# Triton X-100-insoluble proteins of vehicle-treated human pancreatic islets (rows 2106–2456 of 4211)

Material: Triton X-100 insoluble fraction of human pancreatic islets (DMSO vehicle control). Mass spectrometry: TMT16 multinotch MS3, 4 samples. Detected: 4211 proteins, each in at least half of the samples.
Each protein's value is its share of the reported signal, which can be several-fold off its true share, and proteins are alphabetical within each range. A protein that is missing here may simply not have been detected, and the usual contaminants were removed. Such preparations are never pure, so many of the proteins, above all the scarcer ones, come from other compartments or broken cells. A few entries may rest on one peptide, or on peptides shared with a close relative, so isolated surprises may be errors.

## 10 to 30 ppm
ABCF1, ATP-binding cassette sub-family F member 1
ABHD11, sn-1-specific diacylglycerol lipase ABHD11
ACAD11, Acyl-CoA dehydrogenase family member 11
ACADSB, Short/branched chain specific acyl-CoA dehydrogenase, mitochondrial
ACOT9, Acyl-coenzyme A thioesterase 9, mitochondrial
ACOX1, Peroxisomal acyl-coenzyme A oxidase 1
ACP1, Low molecular weight phosphotyrosine protein phosphatase
ACSL3, Fatty acid CoA ligase Acsl3
ADAMTSL2, ADAMTS-like protein 2
AFF4, AF4/FMR2 family member 4
AGFG1, Arf-GAP domain and FG repeat-containing protein 1
AGO1, Protein argonaute-1
AHCY, Adenosylhomocysteinase
AIMP1, Aminoacyl tRNA synthase complex-interacting multifunctional protein 1
AIMP2, Aminoacyl tRNA synthase complex-interacting multifunctional protein 2
AKIP1, A-kinase-interacting protein 1
AKR1C2, Aldo-keto reductase family 1 member C2
ALDH1B1, Aldehyde dehydrogenase X, mitochondrial
ALDH6A1, Methylmalonate-semialdehyde/malonate-semialdehyde dehydrogenase [acylating], mitochondrial
ALDH7A1, Alpha-aminoadipic semialdehyde dehydrogenase
ANKHD1, Ankyrin repeat and KH domain-containing protein 1
AP3M1, AP-3 complex subunit mu-1
APC, Adenomatous polyposis coli protein
APEX1, DNA repair nuclease/redox regulator APEX1
APOB, Apolipoprotein B-100
APOE, Apolipoprotein E
ARFGEF1, Brefeldin A-inhibited guanine nucleotide-exchange protein 1
ARHGEF17, Rho guanine nucleotide exchange factor 17
ARHGEF40, Rho guanine nucleotide exchange factor 40
ARID2, AT-rich interactive domain-containing protein 2
ARL6IP6, ADP-ribosylation factor-like protein 6-interacting protein 6
ASB9, Ankyrin repeat and SOCS box protein 9
ASPH, Aspartyl/asparaginyl beta-hydroxylase
ATF2, Cyclic AMP-dependent transcription factor ATF-2
ATP2B1, Plasma membrane calcium-transporting ATPase 1
ATP5F1E, ATP synthase F(1) complex subunit epsilon, mitochondrial
ATP5MJ, ATP synthase F(0) complex subunit j, mitochondrial
ATXN2, Ataxin-2
BLMH, Bleomycin hydrolase
BPHL, Serine hydrolase BPHL
BRPF1, Peregrin
BUD13, BUD13 homolog
C3orf33, Protein C3orf33
C9, Complement component C9
CA4, Carbonic anhydrase 4
CACNB3, Voltage-dependent L-type calcium channel subunit beta-3
CALCOCO1, Calcium-binding and coiled-coil domain-containing protein 1
CAND1, Cullin-associated NEDD8-dissociated protein 1
CAPN1, Calpain-1 catalytic subunit
CAPN2, Calpain-2 catalytic subunit
CARHSP1, Calcium-regulated heat-stable protein 1
CCDC12, Coiled-coil domain-containing protein 12
CCDC174, Coiled-coil domain-containing protein 174
CCSAP, Centriole, cilia and spindle-associated protein
CDC37, Hsp90 co-chaperone Cdc37
CDK9, Cyclin-dependent kinase 9
CEBPB, CCAAT/enhancer-binding protein beta
CEP250, Centrosome-associated protein CEP250
CEP350, Centrosome-associated protein 350
CHDH, Choline dehydrogenase, mitochondrial
CHMP2A, Charged multivesicular body protein 2a
CIZ1, Cip1-interacting zinc finger protein
CKB, Creatine kinase B-type
CLIC4, Chloride intracellular channel protein 4
CNN3, Calponin-3
CNOT1, CCR4-NOT transcription complex subunit 1
CNPY2, Protein canopy homolog 2
COA3, Cytochrome c oxidase assembly factor 3 homolog, mitochondrial
COASY, Bifunctional coenzyme A synthase
COL12A1, Collagen alpha-1(XII) chain
CORO1A, Coronin-1A
CORO7, Coronin-7
COX7C, Cytochrome c oxidase subunit 7C, mitochondrial
CPD, Carboxypeptidase D
CPM, Carboxypeptidase M
CRMP1, Dihydropyrimidinase-related protein 1
CSE1L, Exportin-2
CXXC5, CXXC-type zinc finger protein 5
DAB2, Disabled homolog 2
DAPK3, Death-associated protein kinase 3
DBT, Lipoamide acyltransferase component of branched-chain alpha-keto acid dehydrogenase complex, mitochondrial
DDRGK1, DDRGK domain-containing protein 1
DGKZ, Diacylglycerol kinase zeta
DHX35, Probable ATP-dependent RNA helicase DHX35
DHX36, ATP-dependent DNA/RNA helicase DHX36
DHX37, Probable ATP-dependent RNA helicase DHX37
DIDO1, Death-inducer obliterator 1
DNAJB4, DnaJ homolog subfamily B member 4
DNAJC21, DnaJ homolog subfamily C member 21
DNAJC25, DnaJ homolog subfamily C member 25
DPF2, Zinc finger protein ubi-d4
DR1, Protein Dr1
DYNC1LI2, Cytoplasmic dynein 1 light intermediate chain 2
ECH1, Delta(3,5)-Delta(2,4)-dienoyl-CoA isomerase, mitochondrial
EIF1, Eukaryotic translation initiation factor 1
EIF3A, Eukaryotic translation initiation factor 3 subunit A
EIF3D, Eukaryotic translation initiation factor 3 subunit D
EIF3H, Eukaryotic translation initiation factor 3 subunit H
EIF3I, Eukaryotic translation initiation factor 3 subunit I
EIF3L, Eukaryotic translation initiation factor 3 subunit L
EIF4A2, Eukaryotic initiation factor 4A-II
ELOA, Elongin-A
EP400, E1A-binding protein p400
EPDR1, Mammalian ependymin-related protein 1
ESRP1, Epithelial splicing regulatory protein 1
ESS2, Splicing factor ESS-2 homolog
EXOC3, Exocyst complex component 3
EXOC3L2, Exocyst complex component 3-like protein 2
FAF2, FAS-associated factor 2
FAM120B, Constitutive coactivator of peroxisome proliferator-activated receptor gamma
FAM32A, Protein FAM32A
FAM83B, Protein FAM83B
FAM83F, Protein FAM83F
FAM98B, Protein FAM98B
FARSA, Phenylalanine--tRNA ligase alpha subunit
FARSB, Phenylalanine--tRNA ligase beta subunit
FASN, Fatty acid synthase
FGA, Fibrinogen alpha chain
FH, Fumarate hydratase, mitochondrial
FMOD, Fibromodulin
FOXA2, Hepatocyte nuclear factor 3-beta
FRG1, Protein FRG1
FSAF1, 40S small subunit processome assembly factor 1
FUBP1, Far upstream element-binding protein 1
GABARAPL2, Gamma-aminobutyric acid receptor-associated protein-like 2
GAK, Cyclin-G-associated kinase
GALNT2, Polypeptide N-acetylgalactosaminyltransferase 2
GALNT3, Polypeptide N-acetylgalactosaminyltransferase 3
GARS1, Glycine--tRNA ligase
GART, Trifunctional purine biosynthetic protein adenosine-3
GATAD2A, Transcriptional repressor p66-alpha
GATD3B
GATM, Glycine amidinotransferase, mitochondrial
GIMAP1, GTPase IMAP family member 1
GNA13, Guanine nucleotide-binding protein subunit alpha-13
GNL2, Nucleolar GTP-binding protein 2
GOLGA3, Golgin subfamily A member 3
GOLGA7B, Golgin subfamily A member 7B
GOLM2, Protein GOLM2
GOSR1, Golgi SNAP receptor complex member 1
GPC1, Glypican-1
GTF3C5, General transcription factor 3C polypeptide 5
H1-1, Histone H1.1
HABP4, Intracellular hyaluronan-binding protein 4
HACD2, Very-long-chain (3R)-3-hydroxyacyl-CoA dehydratase 2
HAP1, Huntingtin-associated protein 1
HAX1, HCLS1-associated protein X-1
HBS1L, HBS1-like protein
HIBADH, 3-hydroxyisobutyrate dehydrogenase, mitochondrial
HINT1, Adenosine 5'-monophosphoramidase HINT1
HLA-B, HLA class I histocompatibility antigen, B alpha chain
HSD17B8, (3R)-3-hydroxyacyl-CoA dehydrogenase
HSPA12B, Heat shock 70 kDa protein 12B
HTATSF1, 17S U2 SnRNP complex component HTATSF1
HTRA3, Serine protease HTRA3
IDH3G, Isocitrate dehydrogenase [NAD] subunit gamma, mitochondrial
INTS1, Integrator complex subunit 1
INTS11, Integrator complex subunit 11
INTS2, Integrator complex subunit 2
INTS8, Integrator complex subunit 8
IQGAP2, Ras GTPase-activating-like protein IQGAP2
ISLR, Immunoglobulin superfamily containing leucine-rich repeat protein
ITGA1, Integrin alpha-1
KDM2A, Lysine-specific demethylase 2A
KIF13B, Kinesin-like protein KIF13B
KLC1, Kinesin light chain 1
LACTB, Serine beta-lactamase-like protein LACTB, mitochondrial
LAMP1, Lysosome-associated membrane glycoprotein 1
LGI3, Leucine-rich repeat LGI family member 3
LRCH2, Leucine-rich repeat and calponin homology domain-containing protein 2
LSR, Lipolysis-stimulated lipoprotein receptor
LYN, Tyrosine-protein kinase Lyn
MAP1S, Microtubule-associated protein 1S
MAP4K4, Mitogen-activated protein kinase kinase kinase kinase 4
MARCKS, Myristoylated alanine-rich C-kinase substrate
MATN2, Matrilin-2
MBOAT7, Membrane-bound acylglycerophosphatidylinositol O-acyltransferase MBOAT7
MCCC1, Methylcrotonoyl-CoA carboxylase subunit alpha, mitochondrial
MED6, Mediator of RNA polymerase II transcription subunit 6
METRN, Meteorin
MGST2, Microsomal glutathione S-transferase 2
MKRN2, E3 ubiquitin-protein ligase makorin-2
MMP7, Matrilysin
MPP1, 55 kDa erythrocyte membrane protein
MPP7, MAGUK p55 subfamily member 7
MRPL14, Large ribosomal subunit protein uL14m
MRPL19, Large ribosomal subunit protein bL19m
MRPS15, Small ribosomal subunit protein uS15m
MRPS27, Small ribosomal subunit protein mS27
MRPS34, Small ribosomal subunit protein mS34
MRPS9, Small ribosomal subunit protein uS9m
MSI1, RNA-binding protein Musashi homolog 1
MTARC2, Mitochondrial amidoxime reducing component 2
MTHFD1, C-1-tetrahydrofolate synthase, cytoplasmic
MTUS2, Microtubule-associated tumor suppressor candidate 2
NACA, Nascent polypeptide-associated complex subunit alpha, muscle-specific form
NANS, N-acetylneuraminate-9-phosphate synthase
NAV1, Neuron navigator 1
NBN, Nibrin
NCLN, BOS complex subunit NCLN
NDUFA12, NADH dehydrogenase [ubiquinone] 1 alpha subcomplex subunit 12
NDUFA2, NADH dehydrogenase [ubiquinone] 1 alpha subcomplex subunit 2
NDUFA8, NADH dehydrogenase [ubiquinone] 1 alpha subcomplex subunit 8
NDUFB5, NADH dehydrogenase [ubiquinone] 1 beta subcomplex subunit 5, mitochondrial
NEGR1, Neuronal growth regulator 1
NFYC, Nuclear transcription factor Y subunit gamma
NPC2, NPC intracellular cholesterol transporter 2
NPTN, Neuroplastin
NR2C2, Nuclear receptor subfamily 2 group C member 2
NRAS, GTPase NRas
NSMCE3, Non-structural maintenance of chromosomes element 3 homolog
NSUN2, RNA cytosine C(5)-methyltransferase NSUN2
NSUN4, 5-cytosine rRNA methyltransferase NSUN4
NVL, Nuclear valosin-containing protein-like
OGDHL, 2-oxoglutarate dehydrogenase-like, mitochondrial
OGT, UDP-N-acetylglucosamine--peptide N-acetylglucosaminyltransferase 110 kDa subunit
OLA1, Obg-like ATPase 1
OXSR1, Serine/threonine-protein kinase OSR1
PARP4, Protein mono-ADP-ribosyltransferase PARP4
PARVA, Alpha-parvin
PCK2, Phosphoenolpyruvate carboxykinase [GTP], mitochondrial
PDCD10, Programmed cell death protein 10
PDHX, Pyruvate dehydrogenase protein X component, mitochondrial
PDLIM2, PDZ and LIM domain protein 2
PDXDC1, Pyridoxal-dependent decarboxylase domain-containing protein 1
PDZD11, PDZ domain-containing protein 11
PELO, Protein pelota homolog
PEX16, Peroxisomal membrane protein PEX16
PGD, 6-phosphogluconate dehydrogenase, decarboxylating
PICALM, Phosphatidylinositol-binding clathrin assembly protein
PINX1, PIN2/TERF1-interacting telomerase inhibitor 1
PISD, Phosphatidylserine decarboxylase proenzyme, mitochondrial
PLCB4, 1-phosphatidylinositol 4,5-bisphosphate phosphodiesterase beta-4
PLEKHA5, Pleckstrin homology domain-containing family A member 5
PLPP1, Phospholipid phosphatase 1
PLPP3, Phospholipid phosphatase 3
PNLIP, Pancreatic triacylglycerol lipase
POLR1D, DNA-directed RNA polymerases I and III subunit RPAC2
POLR2I, DNA-directed RNA polymerase II subunit RPB9
POLR2J, DNA-directed RNA polymerase II subunit RPB11-a
POLR2K, DNA-directed RNA polymerases I, II, and III subunit RPABC4
POM121, Nuclear envelope pore membrane protein POM 121
POP1, Ribonucleases P/MRP protein subunit POP1
POTEKP, Putative beta-actin-like protein 3
PPP1R8, Nuclear inhibitor of protein phosphatase 1
PPP2R2A, Serine/threonine-protein phosphatase 2A 55 kDa regulatory subunit B alpha isoform
PPP6C, Serine/threonine-protein phosphatase 6 catalytic subunit
PRKAR1A, cAMP-dependent protein kinase type I-alpha regulatory subunit
PRPSAP1, Phosphoribosyl pyrophosphate synthase-associated protein 1
PSMA2, Proteasome subunit alpha type-2
PSMA5, Proteasome subunit alpha type-5
PSMB1, Proteasome subunit beta type-1
PSMB5, Proteasome subunit beta type-5
PSME1, Proteasome activator complex subunit 1
PTCD3, Small ribosomal subunit protein mS39
PTRH1, Peptidyl-tRNA hydrolase
PWP1, Periodic tryptophan protein 1 homolog
PWWP2A, PWWP domain-containing protein 2A
PYCR2, Pyrroline-5-carboxylate reductase 2
QPCT, Glutaminyl-peptide cyclotransferase
QPCTL, Glutaminyl-peptide cyclotransferase-like protein
RAB26, Ras-related protein Rab-26
RAB3C, Ras-related protein Rab-3C
RALB, Ras-related protein Ral-B
RAP1GDS1, Rap1 GTPase-GDP dissociation stimulator 1
RBMS1, RNA-binding motif, single-stranded-interacting protein 1
RBP1, Retinol-binding protein 1
RCOR3, REST corepressor 3
RECQL, ATP-dependent DNA helicase Q1
RFTN1, Raftlin
RFX1, MHC class II regulatory factor RFX1
RGPD8, RANBP2-like and GRIP domain-containing protein 8
RP2, Protein XRP2
RRAS2, Ras-related protein R-Ras2
RRP36, Ribosomal RNA processing protein 36 homolog
RTN4, Reticulon-4
RYBP, RING1 and YY1-binding protein
SARAF, Store-operated calcium entry-associated regulatory factor
SARS1, Serine--tRNA ligase, cytoplasmic
SART3, Spliceosome associated factor 3, U4/U6 recycling protein
SCARB2, Lysosome membrane protein 2
SCP2, Sterol carrier protein 2
SDAD1, Protein SDA1 homolog
SDF2L1, Stromal cell-derived factor 2-like protein 1
SEMA3E, Semaphorin-3E
SENP7, Sentrin-specific protease 7
SH3BP4, SH3 domain-binding protein 4
SLC25A42, Mitochondrial coenzyme A transporter SLC25A42
SLC35E1, Solute carrier family 35 member E1
SLIRP, SRA stem-loop-interacting RNA-binding protein, mitochondrial
SMARCC1, SWI/SNF complex subunit SMARCC1
SNF8, Vacuolar-sorting protein SNF8
SNX27, Sorting nexin-27
SOD2, Superoxide dismutase [Mn], mitochondrial
SPCS2, Signal peptidase complex subunit 2
SPCS3, Signal peptidase complex subunit 3
SPIN1, Spindlin-1
SPR, Sepiapterin reductase
SPRYD4, SPRY domain-containing protein 4
SPTBN4, Spectrin beta chain, non-erythrocytic 4
SRCAP, Helicase SRCAP
SRFBP1, Serum response factor-binding protein 1
SRP72, Signal recognition particle subunit SRP72
SRSF11, Serine/arginine-rich splicing factor 11
STAT1, Signal transducer and activator of transcription 1-alpha/beta
STAT3, Signal transducer and activator of transcription 3
STAU2, Double-stranded RNA-binding protein Staufen homolog 2
STING1, Stimulator of interferon genes protein
STXBP5, Syntaxin-binding protein 5
SVIP, Small VCP/p97-interacting protein
SYF2, Pre-mRNA-splicing factor SYF2
TAF10, Transcription initiation factor TFIID subunit 10
TAF6, Transcription initiation factor TFIID subunit 6
TAPBP, Tapasin
TARS1, Threonine--tRNA ligase 1, cytoplasmic
TAX1BP3, Tax1-binding protein 3
TBC1D24, TBC1 domain family member 24
TBC1D30, TBC1 domain family member 30
TEAD1, Transcriptional enhancer factor TEF-1
TIMM21, Mitochondrial import inner membrane translocase subunit Tim21
TJP3, Tight junction protein ZO-3
TMEM126A, Transmembrane protein 126A
TMEM176B, Transmembrane protein 176B
TOMM22, Mitochondrial import receptor subunit TOM22 homolog
TOMM6, Mitochondrial import receptor subunit TOM6 homolog
TRAM1, Translocating chain-associated membrane protein 1
TRAP1, Heat shock protein 75 kDa, mitochondrial
TRIM27, Zinc finger protein RFP
TRIR, Telomerase RNA component interacting RNase
TXNL1, Thioredoxin-like protein 1
UACA, Uveal autoantigen with coiled-coil domains and ankyrin repeats
UBA6, Ubiquitin-like modifier-activating enzyme 6
UBE3C, Ubiquitin-protein ligase E3C
UCN3, Urocortin-3
UGDH, UDP-glucose 6-dehydrogenase
UPF2, Regulator of nonsense transcripts 2
URB2, Unhealthy ribosome biogenesis protein 2 homolog
USP36, Ubiquitin carboxyl-terminal hydrolase 36
VAC14, Protein VAC14 homolog
VPS72, Vacuolar protein sorting-associated protein 72 homolog
VRK1, Serine/threonine-protein kinase VRK1
VRK3, Serine/threonine-protein kinase VRK3
VSTM2L, V-set and transmembrane domain-containing protein 2-like protein
VWA5A, von Willebrand factor A domain-containing protein 5A
WARS1, Tryptophan--tRNA ligase, cytoplasmic
WDR11, WD repeat-containing protein 11
WDR74, WD repeat-containing protein 74
ZBTB38, Zinc finger and BTB domain-containing protein 38
ZMYM3, Zinc finger MYM-type protein 3
ZNF24, Zinc finger protein 24
ZNF280C, Zinc finger protein 280C